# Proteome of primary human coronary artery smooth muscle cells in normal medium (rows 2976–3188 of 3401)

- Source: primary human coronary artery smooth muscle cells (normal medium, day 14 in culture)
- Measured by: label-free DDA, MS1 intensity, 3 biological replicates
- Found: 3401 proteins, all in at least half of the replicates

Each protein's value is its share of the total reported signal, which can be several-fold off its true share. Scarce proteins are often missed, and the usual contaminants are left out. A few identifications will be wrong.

| rank | gene | protein name | amount (ppm) |
| --- | --- | --- | --- |
| 2976 | NFIX | Nuclear factor 1 | 2.3 |
| 2977 | DTX3L | E3 ubiquitin-protein ligase DTX3L | 2.3 |
| 2978 | IKBKB | Inhibitor of nuclear factor kappa-B kinase subunit beta | 2.3 |
| 2979 | RNF213 | E3 ubiquitin-protein ligase RNF213 | 2.3 |
| 2980 | GYPC | Glycophorin-C | 2.3 |
| 2981 | SDC4-ROS1_S4 | Tyrosine-protein kinase receptor | 2.3 |
| 2982 | MRPS35 | Small ribosomal subunit protein mS35 | 2.3 |
| 2983 | RPE | Ribulose-phosphate 3-epimerase | 2.3 |
| 2984 | PTER | N-acetyltaurine hydrolase | 2.3 |
| 2985 | A8K0M6 | cDNA FLJ76697 | 2.3 |
| 2986 | BYSL | Bystin | 2.3 |
| 2987 | FNBP1L | Formin-binding protein 1-like | 2.3 |
| 2988 | CHTOP | Chromatin target of PRMT1 protein | 2.3 |
| 2989 | GSTZ1 | Maleylacetoacetate isomerase | 2.3 |
| 2990 | BIN3 | Bridging integrator 3, isoform CRA_b | 2.3 |
| 2991 | UNC84A | Unc-84 homolog A (C. elegans) | 2.3 |
| 2992 | CSTF1 | Cleavage stimulation factor subunit 1 | 2.3 |
| 2993 | DDX23 | DEAD (Asp-Glu-Ala-Asp) box polypeptide 23, isoform CRA_b | 2.3 |
| 2994 | SLC22A17 | Solute carrier family 22 member 17 | 2.3 |
| 2995 | PPP4C | Serine/threonine-protein phosphatase | 2.3 |
| 2996 | PARG | Poly (ADP-ribose) glycohydrolase | 2.3 |
| 2997 | C8orf82 | UPF0598 protein C8orf82 | 2.3 |
| 2998 | PTK2B | Protein-tyrosine kinase 2-beta | 2.2 |
| 2999 | PPM2C | PPM2C protein | 2.2 |
| 3000 | AKAP13 | AKAP13 | 2.2 |
| 3001 | BOP1 | Ribosome biogenesis protein BOP1 | 2.2 |
| 3002 | POLR2A | DNA-directed RNA polymerase II subunit RPB1 | 2.2 |
| 3003 | PPP4R3A | Serine/threonine-protein phosphatase 4 regulatory subunit 3A | 2.2 |
| 3004 | WDR36 | WD repeat-containing protein 36 | 2.2 |
| 3005 | AFDN | Afadin | 2.2 |
| 3006 | PBLD | Phenazine biosynthesis-like domain-containing protein | 2.2 |
| 3007 | B3KQ21 | cDNA FLJ32640 fis, clone SYNOV2001033, highly similar to U3 small nucleolar RNA-associated protein 6 homolog | 2.2 |
| 3008 | GAP43 | Neuromodulin | 2.2 |
| 3009 | GLUL | Glutamine synthetase | 2.2 |
| 3010 | STBD1 | Starch-binding domain-containing protein 1 | 2.1 |
| 3011 | RRS1 | Ribosome biogenesis regulatory protein homolog | 2.1 |
| 3012 | ASDURF | ASNSD1 upstream open reading frame protein | 2.1 |
| 3013 | TBL3 | Transducin beta-like protein 3 | 2.1 |
| 3014 | MYCBP2 | E3 ubiquitin-protein ligase MYCBP2 | 2.1 |
| 3015 | SLC12A2 | Bumetanide-sensitive Na-K-Cl cotransporter | 2.1 |
| 3016 | NELFE | Negative elongation factor E | 2.1 |
| 3017 | UBE2L6 | Ubiquitin/ISG15-conjugating enzyme E2 L6 | 2.1 |
| 3018 | CASP6 | Caspase-6 | 2.1 |
| 3019 | MON2 | Protein MON2 homolog | 2.1 |
| 3020 | KCMF1 | E3 ubiquitin-protein ligase KCMF1 | 2.1 |
| 3021 | PKIG | cAMP-dependent protein kinase inhibitor | 2.1 |
| 3022 | Q6ZP32 | cDNA FLJ26613 fis, clone MPB05565, highly similar to Serine/threonine protein phosphatase 2A, 55 kDa regulatory subunit B, alpha isoform | 2.1 |
| 3023 | PIK3R4 | Phosphoinositide-3-kinase, regulatory subunit 4 | 2.1 |
| 3024 | COG2 | Component of oligomeric golgi complex 2, isoform CRA_a | 2.1 |
| 3025 | DNAJC2 | DnaJ homolog subfamily C member 2 | 2.1 |
| 3026 | CLUH | Clustered mitochondria protein homolog | 2.1 |
| 3027 | DDX3Y | DEAD (Asp-Glu-Ala-Asp) box polypeptide 3, Y-linked, isoform CRA_a | 2.1 |
| 3028 | UBE2J1 | Ubiquitin-conjugating enzyme E2 J1 | 2.1 |
| 3029 | PPIL4 | Peptidyl-prolyl cis-trans isomerase-like 4 | 2.1 |
| 3030 | PLXND1 | Plexin-D1 | 2.1 |
| 3031 | VAV2 | Guanine nucleotide exchange factor VAV2 | 2.1 |
| 3032 | PLXNB1 | Plexin-B1 | 2 |
| 3033 | SNX30 | Sorting nexin-30 | 2 |
| 3034 | ZCCHC3 | Zinc finger CCHC domain-containing protein 3 | 2 |
| 3035 | PPP6R2 | Serine/threonine-protein phosphatase 6 regulatory subunit 2 | 2 |
| 3036 | NELFB | Negative elongation factor B | 2 |
| 3037 | UBE2G1 | Ubiquitin-conjugating enzyme E2 G1 | 2 |
| 3038 | LEMD3 | Inner nuclear membrane protein Man1 | 2 |
| 3039 | TERF2IP | Telomeric repeat-binding factor 2-interacting protein 1 | 2 |
| 3040 | MFAP1 | Microfibrillar-associated protein 1 | 2 |
| 3041 | B4E0L0 | cDNA FLJ54030, highly similar to Polymerase delta-interacting protein 3 | 2 |
| 3042 | EHBP1 | EH domain-binding protein 1 | 2 |
| 3043 | AAMP | Angio-associated migratory cell protein | 1.9 |
| 3044 | DNMBP | DNMBP | 1.9 |
| 3045 | NCBP3 | Nuclear cap-binding protein subunit 3 | 1.9 |
| 3046 | EPN2 | Epsin 2, isoform CRA_a | 1.9 |
| 3047 | SUPT6H | Transcription elongation factor SPT6 | 1.9 |
| 3048 | PCDH7 | Protocadherin-7 | 1.9 |
| 3049 | B4DHW9 | Pantothenate kinase 4 | 1.9 |
| 3050 | N-PAC | Cytokine-like nuclear factor n-pac, isoform CRA_c | 1.9 |
| 3051 | AASS | Alpha-aminoadipic semialdehyde synthase, mitochondrial | 1.9 |
| 3052 | CFDP1 | Craniofacial development protein 1 | 1.9 |
| 3053 | PLCD3 | 1-phosphatidylinositol 4,5-bisphosphate phosphodiesterase delta-3 | 1.9 |
| 3054 | GABPA | GA binding protein transcription factor alpha subunit 60kDa | 1.9 |
| 3055 | MPDZ | Multiple PDZ domain protein | 1.9 |
| 3056 | MTR | Methionine synthase | 1.9 |
| 3057 | B4DZK0 | Cysteine protease | 1.9 |
| 3058 | MTX1 | Metaxin-1 | 1.9 |
| 3059 | NEO1 | Neogenin | 1.9 |
| 3060 | PPP6C | Serine/threonine-protein phosphatase 6 catalytic subunit | 1.9 |
| 3061 | TBC1D4 | TBC1 domain family member 4 | 1.9 |
| 3062 | MAD1L1 | MAD1 mitotic arrest deficient-like 1 (Yeast) | 1.8 |
| 3063 | HEATR5A | HEAT repeat-containing protein 5A | 1.8 |
| 3064 | NOTCH2 | Neurogenic locus notch homolog protein 2 | 1.8 |
| 3065 | CHERP | Calcium homeostasis endoplasmic reticulum protein | 1.8 |
| 3066 | MAN1B1 | Endoplasmic reticulum mannosyl-oligosaccharide 1,2-alpha-mannosidase | 1.8 |
| 3067 | DNASE1L1 | Deoxyribonuclease-1-like 1 | 1.8 |
| 3068 | KLC4 | Kinesin light chain 4 | 1.8 |
| 3069 | PAF1 | Paf1, RNA polymerase II associated factor, homolog (S. cerevisiae), isoform CRA_a | 1.8 |
| 3070 | KIF1C | Kinesin-like protein KIF1C | 1.8 |
| 3071 | MAPK9 | Mitogen-activated protein kinase | 1.8 |
| 3072 | HAPLN1 | Hyaluronan and proteoglycan link protein 1, isoform CRA_a | 1.8 |
| 3073 | FXR2 | RNA-binding protein FXR2 | 1.8 |
| 3074 | MBLAC2 | Acyl-coenzyme A thioesterase MBLAC2 | 1.8 |
| 3075 | SLC5A3 | Sodium/myo-inositol cotransporter | 1.8 |
| 3076 | A8KAM9 | Peptidyl-prolyl cis-trans isomerase E | 1.8 |
| 3077 | MSI2 | RNA-binding protein Musashi homolog 2 | 1.8 |
| 3078 | CHAMP1 | Chromosome alignment-maintaining phosphoprotein 1 | 1.8 |
| 3079 | SRR | Serine racemase | 1.8 |
| 3080 | MAP2K4 | Dual specificity mitogen-activated protein kinase kinase 4 | 1.8 |
| 3081 | PODN | Podocan | 1.8 |
| 3082 | AOX1 | aldehyde oxidase | 1.7 |
| 3083 | CETN2 | Centrin-2 | 1.7 |
| 3084 | MGMT | cDNA FLJ56323, highly similar to Methylated-DNA--protein-cysteinemethyltransferase | 1.7 |
| 3085 | Q6GMV7 | Ig-like domain-containing protein | 1.7 |
| 3086 | ANKRD17 | Ankyrin repeat domain-containing protein 17 | 1.7 |
| 3087 | ATG5 | Autophagy protein 5 | 1.7 |
| 3088 | KIAA1217 | Sickle tail protein homolog | 1.7 |
| 3089 | NPM3 | Nucleoplasmin-3 | 1.7 |
| 3090 | TFPI2 | Tissue factor pathway inhibitor 2 | 1.7 |
| 3091 | ZNF622 | Cytoplasmic 60S subunit biogenesis factor ZNF622 | 1.7 |
| 3092 | LIG3 | DNA ligase 3 | 1.7 |
| 3093 | TSC22D2 | TSC22 domain family protein 2 | 1.7 |
| 3094 | NAT10 | RNA cytidine acetyltransferase | 1.7 |
| 3095 | MT2A | Metallothionein-2 | 1.6 |
| 3096 | SIRT5 | NAD-dependent protein deacylase sirtuin-5, mitochondrial | 1.6 |
| 3097 | RBM5 | RNA binding motif protein 5, isoform CRA_a | 1.6 |
| 3098 | EXTL2 | EXTL2 protein | 1.6 |
| 3099 | SYNE3 | Nesprin-3 | 1.6 |
| 3100 | UTP14A | U3 small nucleolar RNA-associated protein 14 homolog A | 1.6 |
| 3101 | CA13 | Carbonic anhydrase 13 | 1.6 |
| 3102 | UBR1 | E3 ubiquitin-protein ligase UBR1 | 1.6 |
| 3103 | B2RC53 | Alpha-(1,3)-fucosyltransferase | 1.6 |
| 3104 | MCMBP | Mini-chromosome maintenance complex-binding protein | 1.6 |
| 3105 | B3KSZ4 | cDNA FLJ37346 fis, clone BRAMY2021310, highly similar to Transcriptional repressor p66 beta | 1.6 |
| 3106 | CLASP2 | CLIP-associating protein 2 | 1.6 |
| 3107 | EPG5 | Ectopic P granules protein 5 homolog | 1.6 |
| 3108 | OPLAH | 5-oxoprolinase (ATP-hydrolysing) | 1.6 |
| 3109 | SUPV3L1 | ATP-dependent RNA helicase SUPV3L1, mitochondrial | 1.6 |
| 3110 | VCPIP1 | Deubiquitinating protein VCPIP1 | 1.6 |
| 3111 | ABLIM3 | Actin-binding LIM protein 3 | 1.6 |
| 3112 | CRABP1 | Cellular retinoic acid-binding protein 1 | 1.5 |
| 3113 | PCBP3 | Poly(rC)-binding protein 3 | 1.5 |
| 3114 | B4DG73 | cDNA FLJ56431, highly similar to Conserved oligomeric Golgi complex component 6 | 1.5 |
| 3115 | RNF214 | RING finger protein 214 | 1.5 |
| 3116 | COL16A1 | Collagen alpha-1(XVI) chain | 1.5 |
| 3117 | B2R9L6 | cDNA, FLJ94450, highly similar to Homo sapiens cyclin-dependent kinase 9 (CDC2-related kinase) (CDK9), mRNA | 1.5 |
| 3118 | ZC3HAV1L | Zinc finger CCCH-type antiviral protein 1-like | 1.5 |
| 3119 | FADS3 | Fatty acid desaturase 3 | 1.5 |
| 3120 | XRN1 | 5'-3' exoribonuclease 1 | 1.5 |
| 3121 | A8K7F7 | cDNA FLJ76913, highly similar to Homo sapiens F-box protein 7 (FBXO7), mRNA | 1.5 |
| 3122 | B3KM57 | cDNA FLJ10347 fis, clone NT2RM2001035, highly similar to CCR4-NOT transcription complex subunit 7 | 1.5 |
| 3123 | ARHGAP12 | Rho GTPase-activating protein 12 | 1.5 |
| 3124 | MRPS9 | Small ribosomal subunit protein uS9m | 1.5 |
| 3125 | GALNT5 | Polypeptide N-acetylgalactosaminyltransferase 5 | 1.5 |
| 3126 | RNF40 | E3 ubiquitin protein ligase | 1.5 |
| 3127 | PAK4 | Non-specific serine/threonine protein kinase | 1.5 |
| 3128 | RAVER1 | Ribonucleoprotein PTB-binding 1 | 1.5 |
| 3129 | LGP1 | Homolog of mouse LGP1, isoform CRA_a | 1.5 |
| 3130 | Q5U0B9 | Stem cell growth factor | 1.5 |
| 3131 | MRTO4 | mRNA turnover protein 4 homolog | 1.5 |
| 3132 | A8K8P8 | Alpha-(1,6)-fucosyltransferase | 1.4 |
| 3133 | ITPRID2 | Protein ITPRID2 | 1.4 |
| 3134 | ERBIN | Erbin | 1.4 |
| 3135 | PRKCI | Protein kinase C iota type | 1.4 |
| 3136 | USP10 | Ubiquitin carboxyl-terminal hydrolase 10 | 1.4 |
| 3137 | EPM2AIP1 | EPM2A-interacting protein 1 | 1.4 |
| 3138 | UBQLN4 | Ubiquilin-4 | 1.4 |
| 3139 | MSH2 | DNA mismatch repair protein | 1.4 |
| 3140 | SLC27A3 | Long-chain fatty acid transport protein 3 | 1.4 |
| 3141 | C15orf38-AP3S2 | Protein C15orf38-AP3S2 | 1.4 |
| 3142 | PUM3 | Pumilio homolog 3 | 1.4 |
| 3143 | B7Z1V4 | cDNA FLJ56034, highly similar to 4-aminobutyrate aminotransferase, mitochondrial | 1.4 |
| 3144 | SMCHD1 | Structural maintenance of chromosomes flexible hinge domain-containing protein 1 | 1.4 |
| 3145 | MX1 | Interferon-induced GTP-binding protein Mx1 | 1.4 |
| 3146 | P4HTM | Transmembrane prolyl 4-hydroxylase | 1.4 |
| 3147 | NEMF | Ribosome quality control complex subunit NEMF | 1.4 |
| 3148 | ZNF185 | Zinc finger protein 185 | 1.4 |
| 3149 | GOSR1 | Golgi SNAP receptor complex member 1 | 1.4 |
| 3150 | GON7 | EKC/KEOPS complex subunit GON7 | 1.4 |
| 3151 | B2RA34 | cDNA, FLJ94678, highly similar to Homo sapiens BCL2-associated athanogene 4 (BAG4), mRNA | 1.4 |
| 3152 | QSOX1 | Sulfhydryl oxidase 1 | 1.4 |
| 3153 | RCL1 | RNA 3'-terminal phosphate cyclase-like protein | 1.3 |
| 3154 | ZC3H14 | Zinc finger CCCH domain-containing protein 14 | 1.3 |
| 3155 | NIFK | MKI67 FHA domain-interacting nucleolar phosphoprotein | 1.3 |
| 3156 | BMS1 | Ribosome biogenesis protein BMS1 homolog | 1.3 |
| 3157 | FDFT1 | Squalene synthase | 1.3 |
| 3158 | GPD1L | Glycerol-3-phosphate dehydrogenase 1-like protein | 1.3 |
| 3159 | PDS5A | Sister chromatid cohesion protein PDS5 homolog A | 1.3 |
| 3160 | ARHGAP5 | ARHGAP5 | 1.3 |
| 3161 | PRPF4B | PRP4 pre-mRNA processing factor 4 homolog B (Yeast), isoform CRA_a | 1.3 |
| 3162 | TCP11L1 | T-complex protein 11-like protein 1 | 1.3 |
| 3163 | HDHD5 | Haloacid dehalogenase-like hydrolase domain-containing 5 | 1.3 |
| 3164 | B2RDK3 | Oxysterol-binding protein | 1.3 |
| 3165 | GSK3B | Glycogen synthase kinase-3 beta | 1.3 |
| 3166 | SNUPN | Snurportin-1 | 1.3 |
| 3167 | hCG_40889 | HCG40889, isoform CRA_b | 1.3 |
| 3168 | RTF1 | RNA polymerase-associated protein RTF1 homolog | 1.3 |
| 3169 | A8K9L8 | cDNA FLJ76964, highly similar to Homo sapiens tropomodulin 2 (neuronal) (TMOD2), mRNA | 1.3 |
| 3170 | B4E2A6 | cDNA FLJ55508, highly similar to Sad1/unc-84-like protein 2 | 1.3 |
| 3171 | GCDH | Glutaryl-CoA dehydrogenase | 1.3 |
| 3172 | NMNAT1 | Nicotinamide-nucleotide adenylyltransferase | 1.3 |
| 3173 | MXRA5 | Matrix-remodeling-associated protein 5 | 1.3 |
| 3174 | SCAF4 | SR-related and CTD-associated factor 4 | 1.2 |
| 3175 | NXF1 | Nuclear RNA export factor 1 | 1.2 |
| 3176 | UBE2O | (E3-independent) E2 ubiquitin-conjugating enzyme | 1.2 |
| 3177 | SULT1E1 | Sulfotransferase 1E1 | 1.2 |
| 3178 | BSDC1 | BSD domain-containing protein 1 | 1.2 |
| 3179 | IRF2BP2 | Interferon regulatory factor 2-binding protein 2 | 1.2 |
| 3180 | NRP2 | Neuropilin-2 | 1.2 |
| 3181 | GET4 | Golgi to ER traffic protein 4 homolog | 1.2 |
| 3182 | STX6 | Syntaxin-6 | 1.2 |
| 3183 | ATRX | Alpha thalassemia/mental retardation syndrome X-linked | 1.2 |
| 3184 | SHTN1 | Shootin-1 | 1.2 |
| 3185 | PLXDC2 | Plexin domain-containing protein 2 | 1.2 |
| 3186 | MORF4L1 | Mortality factor 4-like protein 1 | 1.2 |
| 3187 | NAPRT | Nicotinate phosphoribosyltransferase | 1.2 |
| 3188 | MCM3 | DNA helicase | 1.2 |